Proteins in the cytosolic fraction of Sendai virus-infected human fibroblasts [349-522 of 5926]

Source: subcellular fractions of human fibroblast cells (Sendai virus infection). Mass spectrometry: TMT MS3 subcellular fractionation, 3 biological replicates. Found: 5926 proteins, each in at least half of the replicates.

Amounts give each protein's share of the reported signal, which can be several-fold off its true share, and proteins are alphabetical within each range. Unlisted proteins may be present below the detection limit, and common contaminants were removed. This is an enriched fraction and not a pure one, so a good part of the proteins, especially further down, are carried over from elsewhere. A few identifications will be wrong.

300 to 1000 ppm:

| gene name | protein id | protein name | known location |
| --- | --- | --- | --- |
| ABCF1 | Q8NE71 | ATP-binding cassette sub-family F member 1 | cytoplasm and nucleus |
| ACAT2 | Q9BWD1 | Acetyl-CoA acetyltransferase, cytosolic | cytoplasm and cytosol |
| ACTR1A | P61163 | Alpha-centractin | cytoplasm and cytoskeleton |
| ACTR2 | P61160 | Actin-related protein 2 | cytoplasm and cytoskeleton |
| AIMP1 | Q12904 | Aminoacyl tRNA synthase complex-interacting multifunctional protein 1 | nucleus and cytoplasm |
| AKAP12 | Q02952 | A-kinase anchor protein 12 | cytoplasm and cell cortex |
| ALDH7A1 | P49419 | Alpha-aminoadipic semialdehyde dehydrogenase | cytoplasm and cytosol |
| ALDH9A1 | P49189 | 4-trimethylaminobutyraldehyde dehydrogenase | cytoplasm and cytosol |
| AMPD2 | Q01433 | AMP deaminase 2 |  |
| ANP32B | Q92688 | Acidic leucine-rich nuclear phosphoprotein 32 family member B | nucleus and cytoplasm |
| ANXA11 | P50995 | Annexin A11 | cytoplasm and melanosome |
| ANXA4 | P09525 | Annexin A4 | zymogen granule membrane |
| ANXA7 | P20073 | Annexin A7 |  |
| AP1G1 | O43747 | AP-1 complex subunit gamma-1 | Golgi and cytoplasmic vesicle |
| APPL2 | Q8NEU8 | DCC-interacting protein 13-beta | early endosome membrane and nucleus |
| ARFGEF1 | Q9Y6D6 | Brefeldin A-inhibited guanine nucleotide-exchange protein 1 | cytoplasm and perinuclear region |
| ARPC2 | O15144 | Actin-related protein 2/3 complex subunit 2 | cytoplasm and cytoskeleton |
| ARPC3 | O15145 | Actin-related protein 2/3 complex subunit 3 | cytoplasm and cytoskeleton |
| ATP6V1B2 | P21281 | V-type proton ATPase subunit B, brain isoform | apical cell membrane and melanosome |
| BAG3 | O95817 | BAG family molecular chaperone regulator 3 | nucleus and cytoplasm |
| BIRC6 | Q9NR09 | Dual E2 ubiquitin-conjugating enzyme/E3 ubiquitin-protein ligase BIRC6 | Golgi and endosome |
| BLMH | Q13867 | Bleomycin hydrolase | cytoplasm and cytoplasmic granule |
| BTF3 | P20290 | Transcription factor BTF3 | cytoplasm and nucleus |
| CALD1 | Q05682 | Caldesmon | cytoplasm and cytoskeleton |
| CALU | O43852 | Calumenin | endoplasmic reticulum and Golgi |
| CAP2 | P40123 | Adenylyl cyclase-associated protein 2 | cell membrane |
| CAPNS1 | P04632 | Calpain small subunit 1 | cytoplasm and cell membrane |
| CAPZA1 | P52907 | F-actin-capping protein subunit alpha-1 | cytoplasm and cytoskeleton |
| CHORDC1 | Q9UHD1 | Cysteine and histidine-rich domain-containing protein 1 |  |
| CMPK1 | P30085 | UMP-CMP kinase | nucleus and cytoplasm |
| COPG2 | Q9UBF2 | Coatomer subunit gamma-2 | cytoplasm and cytosol |
| COPS4 | Q9BT78 | COP9 signalosome complex subunit 4 | cytoplasm and nucleus |
| COTL1 | Q14019 | Coactosin-like protein | cytoplasm and cytoskeleton |
| CPNE1 | Q99829 | Copine-1 | nucleus and cytoplasm |
| CTTN | Q14247 | Src substrate cortactin | cytoplasm and cytoskeleton |
| CUL4B | Q13620 | Cullin-4B | cytoplasm and nucleus |
| DBN1 | Q16643 | Drebrin | cytoplasm and cell projection |
| DCTN2 | Q13561 | Dynactin subunit 2 | cytoplasm and cytoskeleton |
| DDX3X | O00571 | ATP-dependent RNA helicase DDX3X | cell membrane and nucleus |
| DHX15 | O43143 | ATP-dependent RNA helicase DHX15 | nucleus and nucleolus |
| DLGAP5 | Q15398 | Disks large-associated protein 5 | nucleus and cytoplasm |
| DNAJC13 | O75165 | DnaJ homolog subfamily C member 13 | early endosome and early endosome membrane |
| DNMBP | Q6XZF7 | Dynamin-binding protein | cytoplasm and Golgi |
| DYNC1LI1 | Q9Y6G9 | Cytoplasmic dynein 1 light intermediate chain 1 | cytoplasm and chromosome |
| EEF1B2 | P24534 | Elongation factor 1-beta |  |
| EEF1D | P29692 | Elongation factor 1-delta | nucleus |
| EHD2 | Q9NZN4 | EH domain-containing protein 2 | cell membrane and membrane |
| EIF3B | P55884 | Eukaryotic translation initiation factor 3 subunit B | cytoplasm and stress granule |
| EIF3D | O15371 | Eukaryotic translation initiation factor 3 subunit D | cytoplasm |
| EIF3I | Q13347 | Eukaryotic translation initiation factor 3 subunit I | cytoplasm |
| EIF4G2 | P78344 | Eukaryotic translation initiation factor 4 gamma 2 |  |
| EIF5 | P55010 | Eukaryotic translation initiation factor 5 | cytoplasm |
| ELP1 | O95163 | Elongator complex protein 1 | cytoplasm and nucleus |
| EPS15 | P42566 | Epidermal growth factor receptor substrate 15 | cytoplasm and cell membrane |
| FERMT2 | Q96AC1 | Fermitin family homolog 2 | cytoplasm and cell cortex |
| FYCO1 | Q9BQS8 | FYVE and coiled-coil domain-containing protein 1 | cytoplasmic vesicle and autophagosome |
| GANAB | Q14697 | Neutral alpha-glucosidase AB | endoplasmic reticulum and Golgi |
| GBP1 | P32455 | Guanylate-binding protein 1 | cytoplasmic vesicle membrane and Golgi |
| GEMIN5 | Q8TEQ6 | Gem-associated protein 5 | nucleus and nucleoplasm |
| GLO1 | Q04760 | Lactoylglutathione lyase |  |
| GRIPAP1 | Q4V328 | GRIP1-associated protein 1 | early endosome membrane and recycling endosome membrane |
| GSR | P00390 | Glutathione reductase, mitochondrial | mitochondrion and cytoplasm |
| GSS | P48637 | Glutathione synthetase |  |
| GSTM2 | P28161 | Glutathione S-transferase Mu 2 | cytoplasm |
| GSTM3 | P21266 | Glutathione S-transferase Mu 3 | cytoplasm |
| HDGF | P51858 | Hepatoma-derived growth factor | nucleus and cytoplasm |
| HSPA2 | P54652 | Heat shock-related 70 kDa protein 2 | cytoplasm and cytoskeleton |
| HSPA9 | P38646 | Stress-70 protein, mitochondrial | mitochondrion and nucleus |
| INF2 | Q27J81 | Inverted formin-2 | cytoplasm and perinuclear region |
| KIF15 | Q9NS87 | Kinesin-like protein KIF15 | cytoplasm and cytoskeleton |
| LPP | Q93052 | Lipoma-preferred partner | nucleus and cytoplasm |
| MAGED2 | Q9UNF1 | Melanoma-associated antigen D2 |  |
| MAP2K2 | P36507 | Dual specificity mitogen-activated protein kinase kinase 2 | cytoplasm and membrane |
| MAPK1 | P28482 | Mitogen-activated protein kinase 1 | cytoplasm and cytoskeleton |
| MARCKS | P29966 | Myristoylated alanine-rich C-kinase substrate | cell membrane and cytoplasm |
| MCM2 | P49736 | DNA replication licensing factor MCM2 | nucleus and chromosome |
| MCM3 | P25205 | DNA replication licensing factor MCM3 | nucleus and chromosome |
| MCM4 | P33991 | DNA replication licensing factor MCM4 | nucleus and chromosome |
| MCM5 | P33992 | DNA replication licensing factor MCM5 | nucleus and chromosome |
| MCM6 | Q14566 | DNA replication licensing factor MCM6 | nucleus and chromosome |
| MCM7 | P33993 | DNA replication licensing factor MCM7 | nucleus and chromosome |
| METAP2 | P50579 | Methionine aminopeptidase 2 | cytoplasm |
| MIF | P14174 | Macrophage migration inhibitory factor | secreted and cytoplasm |
| MTR | Q99707 | Methionine synthase | cytoplasm |
| MYO18A | Q92614 | Unconventional myosin-XVIIIa | Golgi and cytoplasm |
| MYO1E | Q12965 | Unconventional myosin-Ie | cytoplasm and cytoskeleton |
| NACA | E9PAV3 | Nascent polypeptide-associated complex subunit alpha, muscle-specific form | cytoplasm and nucleus |
| NAE1 | Q13564 | NEDD8-activating enzyme E1 regulatory subunit | cell membrane |
| NAP1L4 | Q99733 | Nucleosome assembly protein 1-like 4 | nucleus and cytoplasm |
| NCAPD2 | Q15021 | Condensin complex subunit 1 | nucleus and cytoplasm |
| NHLRC2 | Q8NBF2 | NHL repeat-containing protein 2 | cytoplasm and cytosol |
| NIBAN1 | Q9BZQ8 | Protein Niban 1 | cytoplasm and membrane |
| NSFL1C | Q9UNZ2 | NSFL1 cofactor p47 | nucleus and Golgi |
| OGA | O60502 | Protein O-GlcNAcase | nucleus and cytoplasm |
| OPTN | Q96CV9 | Optineurin | cytoplasm and perinuclear region |
| P4HB | P07237 | Protein disulfide-isomerase | endoplasmic reticulum and melanosome |
| PA2G4 | Q9UQ80 | Proliferation-associated protein 2G4 | cytoplasm and nucleus |
| PABPC1 | P11940 | Polyadenylate-binding protein 1 | cytoplasm and stress granule |
| PABPC4 | Q13310 | Polyadenylate-binding protein 4 | cytoplasm |
| PAFAH1B1 | P43034 | Platelet-activating factor acetylhydrolase IB subunit beta | cytoplasm and cytoskeleton |
| PAK2 | Q13177 | Serine/threonine-protein kinase PAK 2 | cytoplasm and nucleus |
| PAPSS2 | O95340 | Bifunctional 3'-phosphoadenosine 5'-phosphosulfate synthase 2 |  |
| PARP4 | Q9UKK3 | Protein mono-ADP-ribosyltransferase PARP4 | cytoplasm and nucleus |
| PCBP1 | Q15365 | Poly(rC)-binding protein 1 | nucleus and cytoplasm |
| PCBP2 | Q15366 | Poly(rC)-binding protein 2 | nucleus and cytoplasm |
| PCMT1 | P22061 | Protein-L-isoaspartate(D-aspartate) O-methyltransferase | cytoplasm and cytosol |
| PDIA3 | P30101 | Protein disulfide-isomerase A3 | endoplasmic reticulum and melanosome |
| PDIA4 | P13667 | Protein disulfide-isomerase A4 | endoplasmic reticulum and melanosome |
| PDLIM5 | Q96HC4 | PDZ and LIM domain protein 5 | postsynaptic density and presynapse |
| PEBP1 | P30086 | Phosphatidylethanolamine-binding protein 1 | cytoplasm |
| PEPD | P12955 | Xaa-Pro dipeptidase |  |
| PFKM | P08237 | ATP-dependent 6-phosphofructokinase, muscle type | cytoplasm |
| PGK2 | P07205 | Phosphoglycerate kinase 2 | cytoplasm |
| PGM2 | Q96G03 | Phosphopentomutase | cytoplasm and cytosol |
| PNP | P00491 | Purine nucleoside phosphorylase | cytoplasm |
| POTEF | A5A3E0 | POTE ankyrin domain family member F | cytoplasm and cell cortex |
| PPM1G | O15355 | Protein phosphatase 1G | cytoplasm and membrane |
| PPP1R7 | Q15435 | Protein phosphatase 1 regulatory subunit 7 | nucleus |
| PPP2R2A | P63151 | Serine/threonine-protein phosphatase 2A 55 kDa regulatory subunit B alpha isoform |  |
| PPP5C | P53041 | Serine/threonine-protein phosphatase 5 | nucleus and cytoplasm |
| PPP6R3 | Q5H9R7 | Serine/threonine-protein phosphatase 6 regulatory subunit 3 | cytoplasm and nucleus |
| PRDX5 | P30044 | Peroxiredoxin-5, mitochondrial | mitochondrion and cytoplasm |
| PRKAR1A | P10644 | cAMP-dependent protein kinase type I-alpha regulatory subunit | cell membrane |
| PRKCA | P17252 | Protein kinase C alpha type | cytoplasm and cell membrane |
| PRMT5 | O14744 | Protein arginine N-methyltransferase 5 | cytoplasm and nucleus |
| PSAT1 | Q9Y617 | Phosphoserine aminotransferase |  |
| PSMA3 | P25788 | Proteasome subunit alpha type-3 | cytoplasm and nucleus |
| PSMA4 | P25789 | Proteasome subunit alpha type-4 | cytoplasm and nucleus |
| PSMA7 | O14818 | Proteasome subunit alpha type-7 | cytoplasm and nucleus |
| PSMD12 | O00232 | 26S proteasome non-ATPase regulatory subunit 12 |  |
| PSMD13 | Q9UNM6 | 26S proteasome non-ATPase regulatory subunit 13 |  |
| PSME1 | Q06323 | Proteasome activator complex subunit 1 |  |
| PTGR1 | Q14914 | Prostaglandin reductase 1 | cytoplasm |
| PXN | P49023 | Paxillin | cytoplasm and cytoskeleton |
| RABGAP1 | Q9Y3P9 | Rab GTPase-activating protein 1 | cytoplasm and cytosol |
| RANBP1 | P43487 | Ran-specific GTPase-activating protein |  |
| RANBP2 | P49792 | E3 SUMO-protein ligase RanBP2 | nucleus and nuclear pore complex |
| RHOA | P61586 | Transforming protein RhoA | cell membrane and cytoplasm |
| RNH1 | P13489 | Ribonuclease inhibitor | cytoplasm and nucleus |
| RO60 | P10155 | RNA-binding protein RO60 | cytoplasm |
| RPL3 | P39023 | Large ribosomal subunit protein uL3 | nucleus and nucleolus |
| RPS3 | P23396 | Small ribosomal subunit protein uS3 | cytoplasm and nucleus |
| RUVBL1 | Q9Y265 | RuvB-like 1 | nucleus and nucleoplasm |
| RUVBL2 | Q9Y230 | RuvB-like 2 | nucleus and nucleoplasm |
| S100A11 | P31949 | Protein S100-A11 | cytoplasm and nucleus |
| SEC16A | O15027 | Protein transport protein Sec16A | endoplasmic reticulum and Golgi |
| SEC24D | O94855 | Protein transport protein Sec24D | cytoplasmic vesicle and copii-coated vesicle membrane |
| SMC2 | O95347 | Structural maintenance of chromosomes protein 2 | nucleus and cytoplasm |
| SOD1 | P00441 | Superoxide dismutase [Cu-Zn] | cytoplasm and nucleus |
| SRM | P19623 | Spermidine synthase |  |
| STAT3 | P40763 | Signal transducer and activator of transcription 3 | cytoplasm and nucleus |
| STRAP | Q9Y3F4 | Serine-threonine kinase receptor-associated protein | cytoplasm and nucleus |
| SUGT1 | Q9Y2Z0 | Protein SGT1 homolog | cytoplasm and nucleus |
| SUPT16H | Q9Y5B9 | FACT complex subunit SPT16 | nucleus and chromosome |
| SWAP70 | Q9UH65 | Switch-associated protein 70 | cytoplasm and cell membrane |
| TGFB1I1 | O43294 | Transforming growth factor beta-1-induced transcript 1 protein | cell junction and focal adhesion |
| THBS1 | P07996 | Thrombospondin-1 | secreted and cell surface |
| TMOD3 | Q9NYL9 | Tropomodulin-3 | cytoplasm and cytoskeleton |
| TNKS1BP1 | Q9C0C2 | 182 kDa tankyrase-1-binding protein | nucleus and cytoplasm |
| TPM1 | P09493 | Tropomyosin alpha-1 chain | cytoplasm and cytoskeleton |
| TPMT | P51580 | Thiopurine S-methyltransferase | cytoplasm |
| TRIM28 | Q13263 | Transcription intermediary factor 1-beta | nucleus |
| TTLL12 | Q14166 | Tubulin--tyrosine ligase-like protein 12 | cytoplasm and midbody |
| TUBA4A | P68366 | Tubulin alpha-4A chain | cytoplasm and cytoskeleton |
| TUBB2A | Q13885 | Tubulin beta-2A chain | cytoplasm and cytoskeleton |
| UPF1 | Q92900 | Regulator of nonsense transcripts 1 | cytoplasm and p-body |
| USP7 | Q93009 | Ubiquitin carboxyl-terminal hydrolase 7 | nucleus and cytoplasm |
| VPS4B | O75351 | Vacuolar protein sorting-associated protein 4B | late endosome membrane |
| WASHC2A | Q641Q2 | WASH complex subunit 2A | early endosome membrane and cell membrane |
| WNK1 | Q9H4A3 | Serine/threonine-protein kinase WNK1 | cytoplasm and nucleus |
| XRCC5 | P13010 | X-ray repair cross-complementing protein 5 | nucleus and nucleolus |
| XRCC6 | P12956 | X-ray repair cross-complementing protein 6 | nucleus and chromosome |
| YWHAH | Q04917 | 14-3-3 protein eta |  |
| ZFYVE16 | Q7Z3T8 | Zinc finger FYVE domain-containing protein 16 | cytoplasm and early endosome membrane |